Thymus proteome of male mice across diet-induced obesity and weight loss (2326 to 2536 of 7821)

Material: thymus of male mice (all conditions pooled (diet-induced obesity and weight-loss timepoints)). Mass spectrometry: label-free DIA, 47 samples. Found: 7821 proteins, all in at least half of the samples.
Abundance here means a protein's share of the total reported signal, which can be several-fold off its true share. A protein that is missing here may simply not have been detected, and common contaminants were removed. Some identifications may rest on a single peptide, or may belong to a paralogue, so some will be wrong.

rank	gene_name	protein_id	share (ppm)
2326	Git2	Q9JLQ2	44
2327	Ncaph	Q8C156	44
2328	Ppp1r9b	Q6R891	44
2329	Rfc1	P35601	44
2330	Tnfaip8	Q921Z5	44
2331	Rpl22l1	Q9D7S7	44
2332	Lsm14a	Q8K2F8	44
2333	Atad3a	Q925I1	44
2334	Ccdc47	Q9D024	44
2335	Prpsap2	Q8R574	44
2336	Kdm1a	Q6ZQ88	44
2337	Lama5	Q61001	44
2338	Suz12	Q80U70	44
2339	Tomm20	Q9DCC8	44
2340	Htatip2	Q9Z2G9	44
2341	Trappc5	Q9CQA1	44
2342	Ube2h	P62257	44
2343	Ubap2l	Q80X50	44
2344	Pnn	O35691	44
2345	Acot2	Q9QYR9	44
2346	Dis3	Q9CSH3	44
2347	Ube2z	Q3UE37	44
2348	Brk1	Q91VR8	44
2349	Cnot3	Q8K0V4	44
2350	Eny2	Q9JIX0	43
2351	Ppig	A2AR02	43
2352	Impact	O55091	43
2353	Ptpn2	Q06180	43
2354	Wdr18	Q4VBE8	43
2355	Arhgap30	Q640N3	43
2356	Pgam5	Q8BX10	43
2357	Vamp8	O70404	43
2358	Inpp1	P49442	43
2359	Eml4	Q3UMY5	43
2360	Parvg	Q9ERD8	43
2361	Cluh	Q5SW19	43
2362	Trps1	Q925H1	43
2363	Ndufs6	P52503	43
2364	Psmb5	O55234	43
2365	Rbm17	Q8JZX4	43
2366	Ctnnd1	P30999	43
2367	Cox7a1	P56392	43
2368	Ncstn	P57716	43
2369	Cwc15	Q9JHS9	43
2370	Cd5	P13379	43
2371	Gapvd1	Q6PAR5	43
2372	Ndufs4	Q9CXZ1	43
2373	Dock11	A2AF47	43
2374	Naa25	Q8BWZ3	43
2375	Rock2	P70336	43
2376	Maob	Q8BW75	43
2377	Mrpl16	Q99N93	43
2378	Ccdc124	Q9D8X2	43
2379	Ephx2	P34914	43
2380	Rbp1	Q00915	43
2381	Bcam	Q9R069	43
2382	Agpat2	Q8K3K7	43
2383	Thop1	Q8C1A5	43
2384	Cd2ap	Q9JLQ0	43
2385	Ikbip	Q9DBZ1	42
2386	Abat	P61922	42
2387	Cc2d1b	Q8BRN9	42
2388	Flii	Q9JJ28	42
2389	Map7d3	A2AEY4	42
2390	Emg1	O35130	42
2391	Cisd2	Q9CQB5	42
2392	Dsg2	O55111	42
2393	S100a1	P56565	42
2394	Eif3j1	Q3UGC7	42
2395	Scd1	P13516	42
2396	Ppie	Q9QZH3	42
2397	Znf706	Q9D115	42
2398	Cryab	P23927	42
2399	Myl7	Q9QVP4	42
2400	Fam50a	Q9WV03	42
2401	Aqr	Q8CFQ3	42
2402	Tapt1	Q4VBD2	42
2403	Erbin	Q80TH2	42
2404	Tnpo3	Q6P2B1	42
2405	Cpox	P36552	42
2406	Cd3e	P22646	42
2407	Gstk1	Q9DCM2	42
2408	Myl3	P09542	42
2409	Lrch1	P62046	42
2410	Mbd3	Q9Z2D8	42
2411	Chp1	P61022	42
2412	Soat1	Q61263	42
2413	Thoc3	Q8VE80	42
2414	Rad51ap1	Q8C551	42
2415	Lamtor5	Q9D1L9	42
2416	Nifk	Q91VE6	42
2417	Ckmt2	Q6P8J7	42
2418	Eed	Q921E6	42
2419	Naa10	Q9QY36	42
2420	Cnot9	Q9JKY0	42
2421	Wdr12	Q9JJA4	42
2422	Chmp2a	Q9DB34	42
2423	Nceh1	Q8BLF1	42
2424	Txlna	Q6PAM1	42
2425	Tmem205	Q91XE8	42
2426	Dhx36	Q8VHK9	41
2427	Pcnp	Q6P8I4	41
2428	Nup88	Q8CEC0	41
2429	Sdr39u1	Q5M8N4	41
2430	Rbm42	Q91V81	41
2431	Papola	Q61183	41
2432	Dgkz	Q80UP3	41
2433	Mob1b	Q8BPB0	41
2434	Dnmt3a	O88508	41
2435	Mccc2	Q3ULD5	41
2436	Cherp	Q8CGZ0	41
2437	Sar1a	P36536	41
2438	Stom	P54116	41
2439	Paip1	Q8VE62	41
2440	Mfap1a/Mfap1b	C0HKD8	41
2441	Trip12	G5E870	41
2442	Ppwd1	Q8CEC6	41
2443	Cd28	P31041	41
2444	Gatad2a	Q8CHY6	41
2445	Nelfcd	Q922L6	41
2446	Rnmt	Q9D0L8	41
2447	Iah1	Q9DB29	41
2448	Cdc73	Q8JZM7	41
2449	Map3k11	Q80XI6	41
2450	Enoph1	Q8BGB7	41
2451	Uap1l1	Q3TW96	41
2452	Nsdhl	Q9R1J0	41
2453	Irgm1	Q60766	41
2454	Ppp4r3a	Q6P2K6	41
2455	Acsm2	Q8K0L3	41
2456	Brox	Q8K2Q7	41
2457	Nfatc2ip	O09130	41
2458	Pmpcb	Q9CXT8	41
2459	Plrg1	Q922V4	41
2460	Strbp	Q91WM1	40
2461	Wdr76	A6PWY4	40
2462	Iws1	Q8C1D8	40
2463	Ece1	Q4PZA2	40
2464	Ubap2	Q91VX2	40
2465	Pdxdc1	Q99K01	40
2466	Lrrfip1	Q3UZ39	40
2467	Zbp1	Q9QY24	40
2468	Crnkl1	P63154	40
2469	Pgm3	Q9CYR6	40
2470	Ralb	Q9JIW9	40
2471	Rnaseh2c	Q9CQ18	40
2472	Emc3	Q99KI3	40
2473	Ptprf	A2A8L5	40
2474	Cd82	P40237	40
2475	Pum3	Q8BKS9	40
2476	Mrpl37	Q921S7	40
2477	Fbxo22	Q78JE5	40
2478	Sec11c	Q9D8V7	40
2479	Plg	P20918	40
2480	Synj2bp	Q9D6K5	40
2481	Czib	Q8BHG2	40
2482	Cul4b	A2A432	40
2483	Ndrg1	Q62433	40
2484	Ckap4	Q8BMK4	40
2485	Tsr1	Q5SWD9	40
2486	Retreg3	Q9CQV4	40
2487	Pogz	Q8BZH4	40
2488	Wdsub1	Q9D0I6	40
2489	Gnl2	Q99LH1	40
2490	Rpa2	Q62193	40
2491	Rpp30	O88796	40
2492	Ube4b	Q9ES00	39
2493	Lama4	P97927	39
2494	Ctps2	P70303	39
2495	Aip	O08915	39
2496	Cuta	Q9CQ89	39
2497	Scrn2	Q8VCA8	39
2498	Setd7	Q8VHL1	39
2499	Pgap4	Q91YV9	39
2500	Ncbp3	Q8BZR9	39
2501	Rnf114	Q9ET26	39
2502	Bpnt1	Q9Z0S1	39
2503	Nop16	Q9CPT5	39
2504	Ppm1h	Q3UYC0	39
2505	Rab35	Q6PHN9	39
2506	Dnaja3	Q99M87	39
2507	Gtpbp4	Q99ME9	39
2508	Mrpl21	Q9D1N9	39
2509	Ssbp1	Q9CYR0	39
2510	Creld2	Q9CYA0	39
2511	Rnf20	Q5DTM8	39
2512	Ints3	Q7TPD0	39
2513	Nol6	Q8R5K4	39
2514	Nol7	Q9D7Z3	39
2515	Tmed4	Q8R1V4	39
2516	Pnkp	Q9JLV6	39
2517	Kyat3	Q71RI9	39
2518	Thumpd3	P97770	39
2519	Nt5c	Q9JM14	39
2520	Naa40	Q8VE10	39
2521	Tbc1d9b	Q5SVR0	39
2522	Fkbp8	O35465	39
2523	Dhrs7b	Q99J47	39
2524	Polr2f	P61219	39
2525	Exosc10	P56960	39
2526	Pum1	Q80U78	39
2527	Hint2	Q9D0S9	39
2528	Stag1	Q9D3E6	39
2529	Tial1	P70318	39
2530	Las1l	A2BE28	39
2531	Edc3	Q8K2D3	39
2532	Opa1	P58281	39
2533	Cdc16	Q8R349	39
2534	Bin1	O08539	39
2535	Cnn1	Q08091	39
2536	Tada3	Q8R0L9	39